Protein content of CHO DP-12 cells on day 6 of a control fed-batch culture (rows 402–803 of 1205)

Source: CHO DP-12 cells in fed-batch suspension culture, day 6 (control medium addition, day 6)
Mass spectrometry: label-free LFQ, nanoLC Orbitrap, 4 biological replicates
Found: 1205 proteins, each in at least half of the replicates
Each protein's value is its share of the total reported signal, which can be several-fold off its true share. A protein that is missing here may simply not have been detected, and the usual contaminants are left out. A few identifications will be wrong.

Galk1 Galactokinase; 360 ppm
H671_1g1559 Dynactin subunit 2-like isoform 1; 360 ppm
I79_005097 Inositol-3-phosphate synthase 1; 360 ppm
I79_021006 40S ribosomal protein S29; 360 ppm
Arhgap1 Rho GTPase-activating protein 1; 360 ppm
Atp6v1g1 V-type proton ATPase subunit G; 350 ppm
I79_013731 Myb-binding protein 1A; 350 ppm
Cnpy2 Canopy FGF signaling regulator 2; 350 ppm
Acaca Acetyl-CoA carboxylase 1; 350 ppm
Nedd8 Ubiquitin-like protein NEDD8; 350 ppm
I79_017574 Caspase-1; 350 ppm
CgPICR_015064; 350 ppm
Aimp1 Aminoacyl tRNA synthase complex-interacting multifunctional protein 1; 340 ppm
H671_1g2072 Pyridoxal-dependent decarboxylase domain-containing protein 1; 340 ppm
I79_011518 Lactoylglutathione lyase; 340 ppm
I79_013696 Coronin; 340 ppm
I79_014170 Lysosomal alpha-glucosidase; 340 ppm
LOC100752904 H1.2 linker histone, cluster member; 340 ppm
Vbp1 Prefoldin subunit 3; 340 ppm
Mcm2 DNA helicase; 340 ppm
ADI1 1,2-dihydroxy-3-keto-5-methylthiopentene dioxygenase; 340 ppm
I79_012784 Tubulin-folding cofactor B; 330 ppm
I79_001156 Monofunctional C1-tetrahydrofolate synthase, mitochondrial; 330 ppm
I79_018864 Mitotic checkpoint protein BUB3; 330 ppm
CgPICR_012761; 330 ppm
Raly RNA-binding protein Raly-like protein; 330 ppm
CgPICR_015062 ST13; 330 ppm
Chmp4b Charged multivesicular body protein 4B; 330 ppm
CgPICR_021291 T-complex protein 1 subunit eta; 330 ppm
H671_xg20760 Rab GDP dissociation inhibitor; 330 ppm
CgPICR_002020 NAA50; 330 ppm
Pabpc4 Polyadenylate-binding protein; 330 ppm
CgPICR_018473 Peptidylprolyl isomerase; 330 ppm
I79_005333 LanC-like protein 1; 330 ppm, seen in 3 of 4
Twf1 Twinfilin-1; 320 ppm
Lgmn Legumain; 320 ppm
I79_011714 Polymerase I and transcript release factor; 320 ppm
Dnajc8 DnaJ-like subfamily C member 8; 320 ppm
Cdk1 Cell division control protein 2-like; 320 ppm
Pdap1 28 kDa heat-and acid-stable phosphoprotein; 320 ppm
Dazap1; 320 ppm
CgPICR_000621; 320 ppm
I79_004826 Aminopeptidase B; 320 ppm
Cops7a COP9 signalosome complex subunit 7a; 310 ppm
CgPICR_013201; 310 ppm
I79_003195 phosphoglucomutase (alpha-D-glucose-1,6-bisphosphate-dependent); 310 ppm
Snrpa U1 small nuclear ribonucleoprotein A; 310 ppm
SRI Sorcin; 310 ppm
Rps6ka3 Non-specific serine/threonine protein kinase; 310 ppm
Xpnpep1 Xaa-Pro aminopeptidase 1; 310 ppm
CgPICR_003791; 310 ppm
Bag6; 310 ppm
Mcm5 DNA helicase; 310 ppm
H671_2g6267 Exosome component 10 isoform 1; 300 ppm
Idh2 Isocitrate dehydrogenase; 300 ppm
Dpp7 Dipeptidyl peptidase 2; 300 ppm
G3bp2 Ras GTPase-activating protein-binding protein 2; 300 ppm
Uchl4 Ubiquitin carboxyl-terminal hydrolase; 300 ppm
Cpne1; 300 ppm
I79_023004 Serrate RNA effector molecule-like; 300 ppm
C3H11orf58 Small acidic protein; 300 ppm
CgPICR_010320; 300 ppm
I79_020038 E3 ubiquitin-protein ligase UBR4; 300 ppm
I79_020446 Large ribosomal subunit protein P1; 300 ppm
Psph Phosphoserine phosphatase; 300 ppm
Snx5 Sorting nexin; 290 ppm
Cdc42 Cell division control protein 42 homolog; 290 ppm
Tnpo1 Transportin-1-like protein; 290 ppm
H671_1g1638 Tropomyosin alpha-1 chain-like protein; 290 ppm
Hat1 Histone acetyltransferase type B catalytic subunit; 290 ppm
I79_000956 Na(+)/H(+) exchange regulatory cofactor NHE-RF; 290 ppm
I79_019852 Cysteine and histidine-rich domain-containing protein 1; 290 ppm
H671_4g12986 Putative ATP-dependent RNA helicase DDX6; 290 ppm
H671_4g11939 procollagen-lysine 5-dioxygenase; 280 ppm
Znrd2 Protein ZNRD2; 280 ppm
Prps1 Ribose-phosphate pyrophosphokinase 1; 280 ppm
I79_006047 Inorganic pyrophosphatase; 280 ppm
Wars Tryptophanyl-tRNA synthetase, cytoplasmic; 270 ppm
Pycr3 Pyrroline-5-carboxylate reductase 3; 270 ppm
CgPICR_007832 Aspartate aminotransferase; 270 ppm
CgPICR_005637 NTF2 domain-containing protein; 270 ppm
Ap1b1 AP complex subunit beta; 270 ppm
Sptbn1 Spectrin beta chain, brain 1 isoform 1; 270 ppm
Eif3j Eif3j protein; 270 ppm
I79_017600 U4/U6.U5 tri-snRNP-associated protein 1; 270 ppm
Gpx1 Glutathione peroxidase; 270 ppm, seen in 3 of 4
Dynll1 Dynein light chain; 270 ppm
I79_019528 PRUNE2; 270 ppm
I79_008539 Magnesium-dependent phosphatase 1; 270 ppm
Psme1 Proteasome activator complex subunit 1; 270 ppm
I79_015303 Ubiquitin carboxyl-terminal hydrolase 47; 260 ppm
I79_013513 Partner of Y14 and mago; 260 ppm
CgPICR_010057; 260 ppm
I79_002180 Vinculin; 260 ppm
Sgta SGTA; 260 ppm
I79_018113 Nidogen-1; 260 ppm
I79_004645 tRNA-nucleotidyltransferase 1, mitochondrial; 260 ppm
Eif5 Eukaryotic translation initiation factor 5; 260 ppm
I79_011666 14-3-3 protein beta/alpha; 260 ppm
ctsz Cathepsin Z; 260 ppm
Hnrnpll Uncharacterized protein; 260 ppm
Csrp1 Cysteine and glycine-rich protein 1; 260 ppm
CgPICR_006396 HADHB; 260 ppm
I79_020407 Ribose-phosphate pyrophosphokinase 2; 260 ppm
Mbnl1 Muscleblind-like protein 1; 260 ppm
Myg1 UPF0160 protein MYG1, mitochondrial; 250 ppm
CgPICR_018652; 250 ppm
CgPICR_004820; 250 ppm
Clta Clathrin light chain; 250 ppm
Dnajc7 DnaJ-like subfamily C member 7; 250 ppm
Ppp5c Serine/threonine-protein phosphatase; 250 ppm
I79_016100 DnaJ-like subfamily B member 11; 250 ppm
Hexim1 Hexamethylene bis-acetamide inducible 1; 250 ppm
CgPICR_007140; 250 ppm
Otub1 Ubiquitin thioesterase; 250 ppm
H671_1g1443 Protein prune-like; 250 ppm
H671_7g18832 Hematological and neurological expressed 1 protein; 250 ppm
CgPICR_020454 Coatomer subunit gamma; 250 ppm
SUCLA2 Succinate--CoA ligase; 250 ppm
Mov10 Putative helicase MOV-10; 240 ppm, seen in 3 of 4
CgPICR_003162; 240 ppm, seen in 3 of 4
I79_001432 Complement C1r-A subcomponent; 240 ppm
I79_012331 Clusterin; 240 ppm
Ezr Ezrin; 240 ppm
Kpna2 Importin subunit alpha; 240 ppm
Slk SLK; 240 ppm
Snrpn SNRPN; 240 ppm
CgPICR_003065; 240 ppm
I79_023269 Isoamyl acetate-hydrolyzing esterase 1 homolog; 240 ppm
CgPICR_002132; 230 ppm
Mesdc2 LDLR chaperone MESD; 230 ppm
Sbds Ribosome maturation protein SBDS; 230 ppm, seen in 3 of 4
I79_020609 Heme oxygenase; 230 ppm
CgPICR_013590 Protein S100-A13; 230 ppm
H671_3g9664 Neuroblast differentiation-associated protein AHNAK-like protein; 230 ppm
I79_015378 Poly(U)-binding-splicing factor PUF60; 230 ppm
CgPICR_009743 BRCA2 and CDKN1A-interacting protein; 230 ppm
CgPICR_000845 DHX9; 230 ppm
Get3 ATPase Asna1; 230 ppm
Wdr61 WD repeat-containing protein 61; 230 ppm
CgPICR_012381 14 kDa phosphohistidine phosphatase; 230 ppm
Pgp Glycerol-3-phosphate phosphatase; 220 ppm
I79_012325 Lymphokine-activated killer T-cell-originated protein kinase; 220 ppm
CgPICR_011333 SEC13; 220 ppm
Dcps m7GpppX diphosphatase; 220 ppm
Psmd8 26S proteasome non-ATPase regulatory subunit 8; 220 ppm
CgPICR_013282 GMPPB; 220 ppm
H671_4g11990 Squamous cell carcinoma antigen recognized by T-cell 3; 220 ppm
I79_024727 THUMP domain-containing protein 1; 220 ppm
I79_008384 cAMP-dependent protein kinase catalytic subunit alpha; 220 ppm
H671_2g6353 Alpha-aminoadipic semialdehyde dehydrogenase-like protein; 220 ppm
Myh10 Myosin-10; 220 ppm
I79_000908 Phosphoacetylglucosamine mutase; 220 ppm
CgPICR_015084 Ribonucloprotein; 220 ppm
Psma3 Proteasome subunit alpha type; 210 ppm
Ncbp1 Nuclear cap-binding protein subunit 1-like protein; 210 ppm
Apex1 DNA-(apurinic or apyrimidinic site) lyase; 210 ppm
I79_011398 60 kDa heat shock protein, mitochondrial; 210 ppm
Ppp2r1b Serine/threonine-protein phosphatase 2A 65 kDa regulatory subunit A beta isoform; 210 ppm
I79_000083 Isoleucyl-tRNA synthetase, mitochondrial; 210 ppm
H671_1g1529 DNA-directed RNA polymerases I and III subunit RPAC1-like protein; 210 ppm
Vta1 Vacuolar protein sorting-associated protein VTA1-like; 210 ppm
Galm Aldose 1-epimerase; 210 ppm
Trmt112 TRM112-like protein; 210 ppm
Eif2b4 Translation initiation factor eIF2B subunit delta; 210 ppm
CgPICR_001493 Deoxyuridine 5-triphosphate nucleotidohydrolase; 200 ppm
SNRPD1 Small nuclear ribonucleoprotein Sm D1; 200 ppm
H671_1g1705 Drebrin-like protein isoform 1; 200 ppm
Map1b Microtubule-associated protein 1B; 200 ppm
I79_002615 Deoxynucleoside triphosphate triphosphohydrolase SAMHD1; 200 ppm
SIRT5 NAD-dependent protein deacylase sirtuin-5, mitochondrial; 200 ppm
I79_009498 Protein phosphatase 1F; 200 ppm
Iqgap2 Ras GTPase-activating-like protein IQGAP2; 200 ppm, seen in 3 of 4
Dynlrb1 Dynein light chain roadblock; 200 ppm
Phf5a PHD finger protein 5A; 200 ppm
I79_020092 Protein DDI1-like 2; 200 ppm
Wbp2 WW domain-binding protein 2; 200 ppm
Camk1 calcium/calmodulin-dependent protein kinase; 200 ppm
I79_003304 Calcyclin-binding protein; 200 ppm, seen in 3 of 4
I79_017602 UPF0696 protein C11orf68-like; 200 ppm, seen in 3 of 4
Snrpa1 Small nuclear ribonucleoprotein polypeptide A'; 200 ppm
I79_016730 Proteasome assembly chaperone 1; 200 ppm
I79_023780 ADP-ribosylation factor-binding protein GGA2; 200 ppm
CgPICR_000543 PSMD1; 200 ppm
Coro1c Coronin; 190 ppm
Stub1 STIP1-likey and U box-containing protein 1; 190 ppm
Rangap1 Ran GTPase-activating protein 1; 190 ppm
I79_023615 Procollagen-lysine,2-oxoglutarate 5-dioxygenase 1; 190 ppm, seen in 3 of 4
I79_008461 3-hydroxyisobutyrate dehydrogenase; 190 ppm
I79_001919 Non-specific lipid-transfer protein; 190 ppm
I79_001216 Heat shock protein beta-8; 190 ppm
H671_4g13212 Kinesin-like protein KIF15; 190 ppm
CgPICR_000585 COP9 signalosome complex subunit 8; 190 ppm
Mcm4 DNA helicase; 190 ppm
I79_015301 Nidogen-1; 190 ppm
I79_014638 SUMO-activating enzyme subunit 2; 190 ppm
H671_3g9259 Presequence protease; 190 ppm
CgPICR_016198 RPL18A; 190 ppm
Vac14 Protein VAC14-like; 190 ppm
Vps26a VPS26A; 190 ppm
Adrm1 Proteasomal ubiquitin receptor ADRM1; 190 ppm
I79_004104 UDP-glucose:glycoprotein glucosyltransferase 1; 190 ppm
Api5; 180 ppm
I79_006652 Acylamino-acid-releasing enzyme; 180 ppm
Rheb GTP-binding protein Rheb; 180 ppm
CgPICR_015424; 180 ppm
Cnpy3 Protein canopy homolog 3; 180 ppm
CgPICR_013308 WD repeat-containing protein 6; 180 ppm
Pcx Pyruvate carboxylase; 180 ppm
Mccc2 Methylcrotonoyl-CoA carboxylase beta chain, mitochondrial; 180 ppm
CgPICR_012604; 180 ppm
Ak3 GTP:AMP phosphotransferase AK3, mitochondrial; 180 ppm
Nek7 Serine/threonine-protein kinase Nek7; 180 ppm
I79_020261 Sialidase-2; 180 ppm
Calu Calumenin; 180 ppm
AIMP2 Aminoacyl tRNA synthase complex-interacting multifunctional protein 2; 180 ppm
CgPICR_009568 AH receptor-interacting protein; 180 ppm
Txndc17 Thioredoxin domain-containing protein 17; 180 ppm, seen in 3 of 4
Hnrnph3 Heterogeneous nuclear ribonucleoprotein H3-like isoform 2; 180 ppm
Metap2 Methionine aminopeptidase 2; 180 ppm
Tst Sulfurtransferase; 180 ppm
CgPICR_003787 Serine hydroxymethyltransferase; 180 ppm
Pcmt1 Protein-L-isoaspartate O-methyltransferase; 180 ppm
CgPICR_012074 NADPH:adrenodoxin oxidoreductase, mitochondrial; 180 ppm
Ptbp3 Regulator of differentiation 1; 180 ppm
Eif3m Eukaryotic translation initiation factor 3 subunit M; 180 ppm
CgPICR_005124 Malic enzyme; 170 ppm
H671_1g3232 Ubiquitin carboxyl-terminal hydrolase 34-like protein; 170 ppm
TSFM Elongation factor Ts, mitochondrial; 170 ppm
Ctnnd1 Catenin delta-1; 170 ppm
CgPICR_007295; 170 ppm
I79_013899 mRNA cap guanine-N7 methyltransferase; 170 ppm
H671_21527 Protein ETHE1; 170 ppm
Csnk2a2; 170 ppm
I79_025393 Swi5-dependent recombination DNA repair protein 1 homolog; 170 ppm
CgPICR_006768 Ferritin; 170 ppm
Rhoc Ras homolog family member C; 170 ppm
H671_2g6218 Phospholipase A-2-activating protein; 170 ppm
H671_3g10055 Alpha-centractin; 170 ppm
I79_001389 Condensin complex subunit 1; 170 ppm
CgPICR_018701 PSMD3; 170 ppm
I79_019653 Importin-7; 170 ppm
I79_024610 Protein transport protein Sec31A; 170 ppm
CIAPIN1 Anamorsin; 170 ppm
Dhps Deoxyhypusine synthase; 170 ppm
Farsb Phenylalanyl-tRNA synthetase beta chain; 170 ppm
Mmut Methylmalonyl-CoA mutase, mitochondrial; 170 ppm
Edf1 Endothelial differentiation-related factor 1; 170 ppm
Srrm1 Serine/arginine repetitive matrix protein 1; 160 ppm
I79_024625 Caspase-7; 160 ppm
I79_009504 Stromal cell-derived factor 2-like protein 1; 160 ppm
Srsf6 Serine and arginine-rich splicing factor 6; 160 ppm
I79_010217 Protein FAM98B; 160 ppm
CgPICR_013366 EPM2A-interacting protein 1; 160 ppm
Cpt2 Carnitine O-palmitoyltransferase 2, mitochondrial; 160 ppm
CgPICR_007672 Peroxiredoxin; 160 ppm
Abcf2; 160 ppm
Prpf3 U4/U6 small nuclear ribonucleoprotein Prp3; 160 ppm
Mars1 Methionine--tRNA ligase, cytoplasmic; 160 ppm
I79_024352 Enoyl-CoA hydratase, mitochondrial; 160 ppm
Ddx23 Probable ATP-dependent RNA helicase DDX23; 160 ppm
WDR12 Ribosome biogenesis protein WDR12; 160 ppm
Hnrnpdl; 160 ppm
I79_022110 Ribosyldihydronicotinamide dehydrogenase [quinone]; 160 ppm
I79_003606 Alpha-mannosidase 2C1; 160 ppm
CgPICR_013036 Mitochondrial import inner membrane translocase subunit; 160 ppm
Sec23b Protein transport protein SEC23; 150 ppm
Gyg Glycogenin-1; 150 ppm
I79_001362 Putative fructose-2,6-bisphosphatase TIGAR; 150 ppm
Usp7; 150 ppm
NUBP1 Cytosolic Fe-S cluster assembly factor NUBP1; 150 ppm
Snx9 Sorting nexin; 150 ppm
Cnn2 Calponin; 150 ppm
Rnps1 RNA-binding protein with serine-rich domain 1; 150 ppm
I79_011612 Glycylpeptide N-tetradecanoyltransferase 1; 150 ppm
I79_001394 Putative ribosomal RNA methyltransferase NOP2; 150 ppm
H671_4g11755 Catechol O-methyltransferase; 150 ppm
I79_012871 U4/U6.U5 tri-snRNP-associated protein 2; 150 ppm
I79_018685 Methylosome subunit pICln; 150 ppm
I79_007947 Hydroxyacylglutathione hydrolase, mitochondrial; 150 ppm
Stat1 Signal transducer and activator of transcription; 150 ppm
Ptpn23 Tyrosine-protein phosphatase non-receptor type 23; 150 ppm
I79_023761 Nucleosome assembly protein 1-like 4; 150 ppm
I79_005085 Coatomer subunit epsilon; 150 ppm
LOC113837251 Hsp70-binding protein 1; 150 ppm
Rela Transcription factor p65; 150 ppm
CgPICR_001473 Condensin complex subunit 2; 150 ppm
Eif2b3; 150 ppm
I79_003758 Huntingtin-interacting protein K; 150 ppm
Cpne3 Copine-3; 150 ppm
DNPH1 2-deoxynucleoside 5-phosphate N-hydrolase 1; 150 ppm
Gsn Gelsolin; 140 ppm
Rpp40 Ribonuclease P 40 subunit; 140 ppm
CgPICR_001046 MKI67 FHA domain-interacting nucleolar phosphoprotein; 140 ppm
Dnpep Aspartyl aminopeptidase; 140 ppm, seen in 3 of 4
H671_5g14835 Peroxiredoxin; 140 ppm
CgPICR_016667 SETD7; 140 ppm
2700060E02Rik Putative UPF0568 protein; 140 ppm
Farsa Phenylalanyl-tRNA synthetase alpha chain; 140 ppm
Cfl2 Bromodomain adjacent to zinc finger domain protein 1A; 140 ppm
Eif5b; 140 ppm
I79_013014 Small nuclear ribonucleoprotein E; 140 ppm
Rrm2 Ribonucleoside-diphosphate reductase subunit M2; 140 ppm, seen in 3 of 4
CgPICR_008188 Mitochondrial import inner membrane translocase subunit; 140 ppm
I79_018339 Xanthine dehydrogenase/oxidase; 140 ppm
Casp8 Caspase-8; 140 ppm
H671_4g12565 Mannose-6-phosphate isomerase; 140 ppm
Ppp1r14b Protein phosphatase 1 regulatory subunit 14; 140 ppm
Gtpbp4 Nucleolar GTP-binding protein 1; 140 ppm
Skiv2l2 Superkiller viralicidic activity 2-like 2; 140 ppm
Hmgcl; 130 ppm
CgPICR_003950; 130 ppm, seen in 3 of 4
I79_017847 U4/U6 small nuclear ribonucleoprotein Prp31; 130 ppm
CgPICR_003537 Replication protein A subunit; 130 ppm
I79_025440 Cathepsin L1; 130 ppm
Plekho2 Pleckstrin homology domain containing, family O member 2; 130 ppm
Bzw2 eIF5-mimic protein 1; 130 ppm
I79_016323 Twisted gastrulation protein-like 1; 130 ppm
I79_010870 Glycyl-tRNA synthetase; 130 ppm, seen in 3 of 4
CgPICR_009802 GMDS; 130 ppm
Nudcd2 NudC domain-containing protein 2; 130 ppm
I79_018423 Craniofacial development protein 1; 130 ppm
CgPICR_005199 E3 ubiquitin-protein ligase; 130 ppm
Tiprl TIP41-like protein; 130 ppm
Snrnp70 U1 small nuclear ribonucleoprotein 70 kDa; 130 ppm
H671_xg20250 Putative HIV Tat-specific factor 1 like protein; 130 ppm
CgPICR_004795; 130 ppm
QTRT1 Queuine tRNA-ribosyltransferase catalytic subunit 1; 130 ppm
I79_019923 N-acetylglucosamine-6-sulfatase; 130 ppm
I79_010783 Transcription elongation factor SPT5; 130 ppm
H671_2g5664 LanC-like protein 1; 130 ppm
Gnpda1 Glucosamine-6-phosphate isomerase; 130 ppm
Marcks Myristoylated alanine-rich C-kinase substrate; 130 ppm
CgPICR_006264; 130 ppm
Rpa3 Replication protein A 14 kDa subunit; 130 ppm
Nfs1 Cysteine desulfurase, mitochondrial; 130 ppm
I79_006477 Peroxisomal biogenesis factor 19; 130 ppm
Uchl5 Ubiquitin carboxyl-terminal hydrolase; 130 ppm, seen in 3 of 4
Xpo5 Exportin-5; 130 ppm
H671_1g3742 Cornifin-A-like protein; 120 ppm
I79_007657 Heme-binding protein 1; 120 ppm, seen in 3 of 4
I79_017309 Nucleosome-binding protein 1; 120 ppm
Idh3b Isocitrate dehydrogenase; 120 ppm
I79_010006 Annexin; 120 ppm
H671_8g19415 Putative deoxyribose-phosphate aldolase-like protein; 120 ppm
CgPICR_020542 Nucleoside diphosphate kinase; 120 ppm, seen in 3 of 4
I79_019291 AP-2 complex subunit alpha; 120 ppm
Lonp1 Lon protease homolog, mitochondrial; 120 ppm
CgPICR_018266; 120 ppm
Klc2 Kinesin light chain; 120 ppm
H671_5g13632 Laminin subunit beta-1; 120 ppm, seen in 3 of 4
CgPICR_004404 Cell growth-regulating nucleolar protein; 120 ppm
Pdcd6 Programmed cell death protein 6; 120 ppm
I79_009418 Dihydrolipoamide acetyltransferase component of pyruvate dehydrogenase complex; 120 ppm
CgPICR_006087 RPL7; 120 ppm
Pus7 Putative pseudouridylate synthase 7 isoform 1; 120 ppm
Bzw1 Aldehyde oxidase; 120 ppm
I79_007228 Epidermal growth factor receptor kinase substrate 8; 120 ppm
Nop56 Nucleolar protein 56; 120 ppm
PROSC Pyridoxal phosphate homeostasis protein; 120 ppm
Gmfb Glia maturation factor; 120 ppm
Ap1m1 AP-1 complex subunit mu-1-like protein; 120 ppm
Slirp SRA stem-loop-interacting RNA-binding protein, mitochondrial; 120 ppm
Psmd4 26S proteasome non-ATPase regulatory subunit 4; 120 ppm, seen in 2 of 4
Rrm1 Ribonucleoside-diphosphate reductase; 120 ppm
H671_5g15172 Perilipin; 120 ppm
I79_001712 Developmentally-regulated GTP-binding protein 2; 120 ppm
I79_003354 DNA helicase; 120 ppm, seen in 3 of 4
I79_014620 NIF3-like protein 1; 120 ppm, seen in 3 of 4
H671_1g1054 DNA-directed RNA polymerase subunit beta; 120 ppm
Cstf2 CSTF2; 120 ppm
Cdk5 Cell division protein kinase 5; 120 ppm
I79_018184 Agrin; 120 ppm
Idh3g Isocitrate dehydrogenase [NAD] subunit, mitochondrial; 110 ppm
APIP Methylthioribulose-1-phosphate dehydratase; 110 ppm
Cdk4; 110 ppm
Mapk14 Mitogen-activated protein kinase; 110 ppm
H671_xg20530 E3 ubiquitin-protein ligase; 110 ppm
Bax Apoptosis regulator BAX; 110 ppm
Dkc1 H/ACA ribonucleoprotein complex subunit DKC1; 110 ppm
I79_025784 Acyl-protein thioesterase 2; 110 ppm
I79_005967 Rho guanine nucleotide exchange factor 6; 110 ppm
I79_013410 Apoptotic chromatin condensation inducer in the nucleus; 110 ppm
I79_006854 Autoimmune regulator; 110 ppm, seen in 3 of 4
H671_2g6399 Rho-associated protein kinase 1; 110 ppm
Uqcrc1 Cytochrome b-c1 complex subunit 1, mitochondrial; 110 ppm
I79_010471 Metallothionein; 110 ppm
Sec23ip SEC23-interacting protein; 110 ppm
ilk Scaffold protein ILK; 110 ppm
LSM3 U6 snRNA-associated Sm-like protein LSm3; 110 ppm
Dpy30 Protein dpy-30 homolog; 110 ppm
Sec24c Protein transport protein Sec24C; 110 ppm
H671_4g12635 Beta-glucuronidase; 110 ppm, seen in 3 of 4
Ppp2r5d Serine/threonine-protein phosphatase 2A 56 kDa regulatory subunit; 110 ppm
I79_018582 Hsc70-interacting protein; 110 ppm
I79_017381 Synapse-associated protein 1; 110 ppm
I79_023763 Cysteinyl-tRNA synthetase, cytoplasmic; 110 ppm
Aco1 Cytoplasmic aconitate hydratase; 110 ppm
I79_019750 Peroxiredoxin; 110 ppm
I79_001266 Cytoplasmic dynein 1 intermediate chain 2; 110 ppm
Pcnp; 100 ppm
LOC113835578 tRNA-splicing endonuclease subunit SEN15; 100 ppm, seen in 3 of 4